# Asp-Gly

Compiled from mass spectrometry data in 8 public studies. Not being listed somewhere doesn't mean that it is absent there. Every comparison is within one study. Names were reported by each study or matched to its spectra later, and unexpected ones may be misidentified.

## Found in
• A549 cells (Homo sapiens); 1 study
• A549 cells (Homo sapiens with Rickettsia parkeri); 1 study
• urine (Homo sapiens); 1 study
• T cells (Homo sapiens); 1 study
• IMR-90 cells (Homo sapiens); 1 study
• cecal contents (Mus musculus); 1 study
• cecal contents (Mus musculus with Eggerthella lenta); 1 study
• large intestine contents (Mus musculus); 1 study
• large intestine contents (Mus musculus with Eggerthella lenta); 1 study
• small intestine contents (Mus musculus); 1 study
• small intestine contents (Mus musculus with Eggerthella lenta); 1 study
• feces (Mus musculus); 1 study
• hippocampus (Rattus norvegicus); 1 study
• small intestine lumen (microbial community with Homo sapiens); 1 study
• stool (microbial community with Homo sapiens); 1 study